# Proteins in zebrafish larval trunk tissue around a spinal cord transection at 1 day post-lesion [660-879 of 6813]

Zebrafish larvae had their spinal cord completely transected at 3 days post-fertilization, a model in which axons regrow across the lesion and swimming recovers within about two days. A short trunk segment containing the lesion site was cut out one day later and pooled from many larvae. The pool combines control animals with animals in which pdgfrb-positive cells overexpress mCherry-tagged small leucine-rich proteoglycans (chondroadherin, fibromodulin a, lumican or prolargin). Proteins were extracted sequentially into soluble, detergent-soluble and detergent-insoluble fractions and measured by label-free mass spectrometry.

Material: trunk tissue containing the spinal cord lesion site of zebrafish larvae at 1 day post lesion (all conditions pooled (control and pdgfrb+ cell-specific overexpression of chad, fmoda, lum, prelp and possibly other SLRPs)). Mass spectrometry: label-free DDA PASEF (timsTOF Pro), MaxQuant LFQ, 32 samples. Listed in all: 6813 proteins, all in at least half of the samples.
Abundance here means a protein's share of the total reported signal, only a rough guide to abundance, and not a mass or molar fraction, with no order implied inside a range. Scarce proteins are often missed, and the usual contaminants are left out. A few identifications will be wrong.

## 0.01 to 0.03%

| Gene | Accession | Protein name |
| --- | --- | --- |
| aass | E7FD66 | Lysine ketoglutarate reductase |
| acadm | A2CG95 | Medium-chain specific acyl-CoA dehydrogenase, mitochondrial |
| aco1 | F1QM42 | Citrate hydro-lyase |
| actr2a | Q7SXW6 | Actin-related protein 2-A |
| adkb | A0A0R4IIH9 | Adenosine kinase |
| afap1l2 | E7FH23 | Actin filament-associated protein 1-like 2 |
| aldh1l2 | E7EXW7 | 10-formyltetrahydrofolate dehydrogenase |
| aldob | Q8JH71 | Fructose-bisphosphate aldolase B |
| ankrd1b | F1QQ98 | Ankyrin repeat domain 1b (cardiac muscle) |
| anxa11a | Q7T391 | Annexin |
| ap2a1 | X1WD71 | AP-2 complex subunit alpha |
| api5 | R4GDP5 | Apoptosis inhibitor 5 |
| apobec2a | F8W3Q7 | Apolipoprotein B mRNA-editing enzyme, catalytic polypeptide-like 2a |
| arpc4 | Q6NZZ2 | Actin-related protein 2/3 complex subunit 4 |
| atic | A2CEW4 | 5-aminoimidazole-4-carboxamide ribonucleotide formyltransferase |
| atp1a3a | Q6P271 | Sodium/potassium-transporting ATPase subunit alpha |
| atp2b4 | F1QKF2 | Calcium-transporting ATPase |
| atp6v1aa | A2BEN1 | H(+)-transporting two-sector ATPase |
| bcat2 | E9QCQ6 | Branched-chain-amino-acid aminotransferase |
| bckdha | Q4VBU0 | 2-oxoisovalerate dehydrogenase subunit alpha |
| bcl2l13 | Q1LX53 | BCL2-like 13 |
| c9 | B8A565 | Complement component C9 |
| ca2 | F1R454 | Carbonic anhydrase |
| camk2g1 | Q4V9P8 | Calcium/calmodulin-dependent protein kinase |
| capn2a | A0A0R4IFK0 | Calpain 2, (m/II) large subunit a |
| capn9 | F1RCJ4 | Calpain 9 |
| capns1a | Q1LYC9 | Calpain, small subunit 1 a |
| capns1b | B3DFQ1 | Calpain, small subunit 1 b |
| casq1b | F6P0J3 | Calsequestrin |
| cav3 | Q6YLH7 | Caveolin |
| cavin4a | A1L260 | Caveolae-associated protein 4a |
| cbr1l | A8KC02 | Carbonyl reductase 1-like |
| cd81a | Q6PFU1 | Tetraspanin |
| cfl2 | Q6NZW3 | Cofilin 2 (Muscle) |
| cnbpa | F1Q6Z5 | CCHC-type zinc finger, nucleic acid-binding protein a |
| col18a1 | B0S8G5 | Collagen type XVIII alpha 1 chain a |
| col4a6 | A0A1L1QZU7 | Collagen, type IV, alpha 6 |
| col6a6 | F1Q924 | Collagen, type VI, alpha 4a |
| col7a1 | E7FA40 | Collagen, type VII, alpha 1 |
| copa | F1QDQ1 | Coatomer subunit alpha |
| copb2 | B0R171 | Coatomer subunit beta |
| cox6b2 | Q7SXM1 | Cytochrome c oxidase subunit |
| ctnnd1 | F1R6C8 | Catenin (cadherin-associated protein), delta 1 |
| dars | F1R246 | Aspartate--tRNA ligase, cytoplasmic |
| dbt | A0A0R4INZ8 | Dihydrolipoamide acetyltransferase component of pyruvate dehydrogenase complex |
| decr1 | F1QB21 | 2,4-dienoyl CoA reductase 1, mitochondrial |
| dhrs7ca | A8E5C5 | Dehydrogenase/reductase SDR family member 7C-A |
| DKEY-238C7.11 | Q6P5M5 | Novel protein similar to vertebrate ADP-ribosylation factor 4 (ARF4) (Zgc:77650) |
| dpp3 | Q6DI20 | Dipeptidyl peptidase 3 |
| dpysl2b | A0A2R8QFM8 | Dihydropyrimidinase-related protein 2 |
| dsc2l | F1QSQ0 | Desmocollin 2-like protein |
| eef1da | A0A0R4IA30 | Eukaryotic translation elongation factor 1 delta a (guanine nucleotide exchange protein) |
| efemp2a | A2CEN1 | EGF-containing fibulin extracellular matrix protein 2a |
| ehd1b | Q66HW2 | EH-domain containing 1 |
| eif2b3 | Q7ZTY5 | Eukaryotic translation initiation factor 2B, subunit 3 gamma |
| eif3a | Q6PCR7 | Eukaryotic translation initiation factor 3 subunit A |
| eif3ba | X1WET9 | Eukaryotic translation initiation factor 3 subunit B |
| eif3c | Q6PFQ2 | Eukaryotic translation initiation factor 3 subunit C |
| eif3ha | Q6AXJ2 | Eukaryotic translation initiation factor 3 subunit H-A |
| eif3l | Q7T2A5 | Eukaryotic translation initiation factor 3 subunit L |
| eif3m | Q7T3B0 | Eukaryotic translation initiation factor 3 subunit M |
| elavl1 | Q7ZTS8 | ELAV-like protein |
| emilin2b | A0A0R4IW71 | Elastin microfibril interfacer 2b |
| emilin3a | F1QKH5 | Elastin microfibril interfacer 3a |
| esd | Q567K2 | S-formylglutathione hydrolase |
| etf1b | Q803E5 | Eukaryotic peptide chain release factor subunit 1 |
| etfb | F1R9Y9 | Electron transfer flavoprotein subunit beta |
| etfdh | Q66I16 | Electron transfer flavoprotein-ubiquinone oxidoreductase |
| evplb | A0A0R4ID71 | Envoplakin b |
| ezra | Q503E6 | Ezrin a |
| fabp6 | Q6IMW5 | Fatty acid-binding protein 6, ileal (gastrotropin) |
| faua | Q6PC01 | 40S ribosomal protein S30 |
| fi16e01 | F1Q9S3 | Uncharacterized protein LOC327541 |
| fkbp1b | Q6PBJ1 | Peptidylprolyl isomerase |
| frem2a | D7PS91 | FRAS1-related extracellular matrix 2a |
| frem2b | A0A0R4IH07 | FRAS1-related extracellular matrix 2b |
| g3bp1 | Q6P124 | GTPase-activating protein (SH3 domain)-binding protein 1 |
| gars | F1QUV7 | Diadenosine tetraphosphate synthetase |
| gatm | Q6PH19 | Glycine amidinotransferase, mitochondrial |
| gfpt1 | Q3S344 | Glutamine--fructose-6-phosphate transaminase (isomerizing) |
| got2a | Q7SYK7 | Aspartate aminotransferase, mitochondrial |
| gpib | A8DZE4 | Glucose-6-phosphate isomerase |
| gsna | F1QUM3 | Actin-depolymerizing factor |
| gspt1l | Q7T358 | G1 to S phase transition 1 |
| gsto2 | F1QBZ6 | Glutathione-dependent dehydroascorbate reductase |
| h1fx | F1QY27 | H1.10 linker histone |
| hars | E9QI36 | Histidine--tRNA ligase |
| hbbe2 | Q7T1B0 | Embryonic globin beta e2 |
| histh1l | A3KPR3 | Histone H1 like |
| hnrnpa1b | F1QFV2 | Heterogeneous nuclear ribonucleoprotein A1b |
| hspa4b | Q6NZU0 | Heat shock 70 kDa protein 4 |
| hyou1 | Q7ZUW2 | Hypoxia up-regulated protein 1 |
| iars | F1QSY7 | Isoleucyl-tRNA synthetase |
| idh3a | Q6NV33 | Isocitrate dehydrogenase |
| idh3b | A0A2R8QPC9 | Isocitrate dehydrogenase |
| iglon5 | A4JYK9 | IgLON family member 5 precursor |
| im:7038378 | A0A0R4IRW8 | Zgc:100868 |
| impdh1b | Q5RGV1 | Inosine-5'-monophosphate dehydrogenase 1b |
| isoc2 | A0JME6 | Isochorismatase domain-containing protein 2 |
| itgav | B8JLK8 | Integrin, alpha V |
| itgb1a | F1QG85 | Integrin beta |
| itgb4 | F1RA51 | Integrin beta |
| ivd | A0A286Y9D4 | Butyryl-CoA dehydrogenase |
| ivns1abpb | Q7ZVQ8 | Influenza virus NS1A-binding protein homolog B |
| kars | A0A0R4IC11 | Lysine--tRNA ligase |
| lama5 | F1QKW3 | Laminin, alpha 5 |
| lgals2b | F8W2U6 | Galectin |
| LOC100535398 | F1QPJ6 |  |
| LOC557745 | E7FEH9 | 15 kDa phosphoprotein enriched in astrocytes |
| lsm5 | A7E2L8 | U6 snRNA-associated Sm-like protein LSm5 |
| lum | Q6IQQ7 | Lumican |
| map7d2a | A0A2R8Q5N9 | MAP7 domain-containing 2a |
| mif | Q0ZBR7 | Macrophage migration inhibitory factor |
| mpp7 | Q6P0D7 | MAGUK p55 subfamily member 7 |
| mthfd1b | F1QXP5 | C-1-tetrahydrofolate synthase, cytoplasmic |
| mut | A5D6S3 | Methylmalonyl-CoA isomerase |
| mybpc3 | A0A1L1QZU5 | Myosin-binding protein C3 |
| myh10 | F1R3G4 | Myosin, heavy chain 10, non-muscle |
| myoz1a | Q6P0T8 | Myozenin 1a |
| naa15a | F1QE25 | N-alpha-acetyltransferase 15, NatA auxiliary subunit a |
| nansa | F1R1P6 | N-acetylneuraminic acid synthase a |
| nap1l4a | A0A2R8Q4J7 | Nucleosome assembly protein 1-like 4a |
| ndrg1a | Q6A3P5 | N-myc downstream regulated gene 1 protein, ndrg1 |
| ndufa12 | Q498W6 | NADH dehydrogenase [ubiquinone] 1 alpha subcomplex subunit 12 |
| ndufa8 | Q6PC22 | NADH dehydrogenase [ubiquinone] 1 alpha subcomplex subunit 8 |
| ndufs4 | Q502E4 | NADH dehydrogenase [ubiquinone] iron-sulfur protein 4, mitochondrial |
| ndufs8a | Q6P0T0 | Complex I-23kD |
| ndufv1 | Q6AZA2 | NADH dehydrogenase [ubiquinone] flavoprotein 1, mitochondrial |
| ndufv2 | Q6PBX8 | NADH dehydrogenase [ubiquinone] flavoprotein 2, mitochondrial |
| nid1b | A0A2R8QHX0 | Nidogen 1b |
| nid2a | X1WE42 | Nidogen 2a (osteonidogen) |
| nomo | X1WEJ6 | Nodal modulator |
| nono | Q802Z5 | Non-POU domain-containing, octamer-binding |
| nop56 | Q6DRE5 | Nucleolar protein 56 |
| nop58 | Q6P6X6 | NOP58 ribonucleoprotein homolog (yeast) |
| npepps | F1QRM9 | Aminopeptidase |
| nrap | F1R833 | Nebulin-related-anchoring protein |
| pa2g4b | Q6PHD8 | Proliferation-associated 2G4, b |
| padi2 | F1QTZ4 | Protein-arginine deiminase |
| paics | Q7ZUN6 | AIR carboxylase |
| pak2a | Q6DG42 | Non-specific serine/threonine protein kinase |
| parp3 | F1QSK1 |  |
| pcca | A0A2R8PV58 | Propanoyl-CoA:carbon dioxide ligase subunit alpha |
| pccb | B0V0X1 | Propionyl-CoA carboxylase subunit beta |
| pcxa | A0A0R4IFJ4 | Pyruvate carboxylase |
| pfas | Q5TZ72 | Formylglycinamide ribonucleotide amidotransferase |
| pfn2l | Q7ZVJ0 | Profilin |
| pgam1a | Q7SZR4 | Phosphoglycerate mutase |
| pgm1 | F1QF00 | Phosphoglucomutase 1 |
| pl10 | F1RCB2 | RNA helicase |
| ppl | A0A286YAI4 | Periplakin |
| ppp2cb | Q803G3 | Serine/threonine-protein phosphatase |
| ppp2r1b | Q642H5 | Protein phosphatase 2 (Formerly 2A), regulatory subunit A, beta isoform |
| prdx6 | Q6PBK9 | Novel protein (Zgc:73360) |
| prmt1 | F1R3J9 | Protein arginine methyltransferase 1 |
| prps1a | Q7ZW39 | Ribose-phosphate diphosphokinase |
| prx | A0A2R8QI77 | Periaxin |
| psma1 | Q6DGX8 | Proteasome subunit alpha type |
| psma2 | Q4VBR8 | Proteasome subunit alpha type |
| psma6a | Q7SXN6 | Proteasome subunit alpha type |
| psma8 | Q6P0I2 | Proteasome subunit alpha type |
| psmb3 | Q7ZUJ8 | Proteasome subunit beta |
| psmb6 | F1RCM3 | Proteasome subunit beta |
| psmc1a | A8KC30 | Proteasome (Prosome, macropain) 26S subunit, ATPase, 1a |
| psmd13 | Q7ZU69 | 26S proteasome non-ATPase regulatory subunit 13 |
| psmd3 | Q6NYV1 | Proteasome (Prosome, macropain) 26S subunit, non-ATPase, 3 |
| psmd7 | Q7ZYX7 | Proteasome (Prosome, macropain) 26S subunit, non-ATPase, 7 (Mov34 homolog) |
| psmd8 | Q6IQH4 | 26S proteasome non-ATPase regulatory subunit 8 |
| ptbp1a | Q503D3 | Polypyrimidine tract-binding protein 1 |
| ptges3b | F1RCG2 | Prostaglandin E synthase 3b (cytosolic) |
| ptgr1 | F1QVB1 | 15-oxoprostaglandin 13-reductase |
| ptrfb | A6NA21 | Caveolae-associated protein 1b |
| pycard | Q9I9N6 | Apoptosis-associated speck-like protein containing a CARD |
| pygmb | E7EXT3 | Alpha-1,4 glucan phosphorylase |
| rab10 | Q6DGV5 | RAB10, member RAS oncogene family |
| rab11ba | Q1LVZ0 | RAB11B, member RAS oncogene family, a |
| rab1a | Q7ZSZ0 | RAB1A, member RAS oncogene family |
| rab1ba | Q7ZUV5 | ZRAB1B, member RAS oncogene family a |
| rad23b | A0A2R8PYT0 | UV excision repair protein RAD23 |
| rbbp4 | Q6P3H7 | Histone-binding protein RBBP4 |
| rpl32 | Q24JV1 | Ribosomal protein L32 |
| rpl35 | Q8JHJ1 | Large ribosomal subunit protein uL29 |
| rpl36 | Q6Q415 | Large ribosomal subunit protein eL36 |
| rsu1 | A0A0R4IKD0 | Ras suppressor protein 1 |
| sar1ab | B7ZD40 | Secretion-associated, Ras-related GTPase 1Ab |
| scinlb | A5PMZ3 | Actin-depolymerizing factor |
| serpina1 | Q5SPJ4 | Serine (Or cysteine) proteinase inhibitor, clade A (Alpha-1 antiproteinase, antitrypsin), member 1 |
| seta | Q7ZUY0 | SET nuclear proto-oncogene a |
| sfxn3 | B8JJ32 | Sidoreflexin |
| si:ch211-251b21.1 | B8JLR6 | Glutamate receptor |
| si:ch211-264f5.6 | E9QJI4 | Carcinoembryonic antigen-related cell adhesion molecule 5 |
| si:dkey-17m8.1 | F1Q6R7 | Si:dkey-17m8.1 |
| si:dkey-211m23.2 | F1QAB3 | Collagen, type XXVIII, alpha 2a |
| si:dkey-251i10.2 | A2CEY7 | Si:dkey-251i10.2 |
| slc3a2a | F1QSI9 | Solute carrier family 3 member 2a |
| stoml2 | A0A0R4IYU4 | Stomatin (EPB72)-like 2 |
| syncripl | Q6NYJ5 | Synaptotagmin-binding, cytoplasmic RNA-interacting protein,-like |
| tagln2 | Q803W9 | Transgelin |
| taldo1 | A0A1L1QZF2 | Transaldolase |
| tln2a | A0A0R4IIA7 | Talin 2a |
| tmed10 | Q6NWI7 | Tmed10 protein |
| tmem263 | Q7T352 | Transmembrane protein 263 |
| tmem38a | Q6P2T0 | Trimeric intracellular cation channel type A |
| trap1 | F1Q9X9 | TNF receptor-associated protein 1 |
| tuba1c | B8A518 | Tubulin alpha chain |
| tubb5 | Q6NW90 | Tubulin beta chain |
| txndc5 | F1R184 | Thioredoxin domain-containing 5 |
| ube2l3a | Q6IQK2 | Ubiquitin-conjugating enzyme E2L 3 |
| ugp2a | B8JMZ1 | UTP--glucose-1-phosphate uridylyltransferase |
| usp14 | F1R4B7 | Ubiquitin carboxyl-terminal hydrolase |
| vat1 | Q8JFV8 | Synaptic vesicle membrane protein VAT-1 homolog |
| vtg7 | A0A2R8QQ28 | Phosvitin |
| wdr19 | A0A2R8QHL2 | WD_REPEATS_REGION domain-containing protein |
| ywhae2 | Q5CZQ1 | Tyrosine 3-monooxygenase/tryptophan 5-monooxygenase activation protein, epsilon polypeptide 2 |
| ywhah | Q7T3G2 | Tyrosine 3-monooxygenase/tryptophan 5-monooxygenase activation protein, eta polypeptide |
| ywhaqa | Q7ZUM0 | Tyrosine 3-monooxygenase/tryptophan 5-monooxygenase activation protein, theta polypeptide a |
| zgc:113232 | A8DZD1 | Uncharacterized protein LOC541546 isoform 2 precursor |
| zgc:174637 | E7FFZ8 | Paraoxonase |
| zgc:85975 | Q6NW47 | Cytoskeleton-associated protein 4 |
| zmp:0000000760 | E7EXE7 | Collagen alpha-1(IX) chain |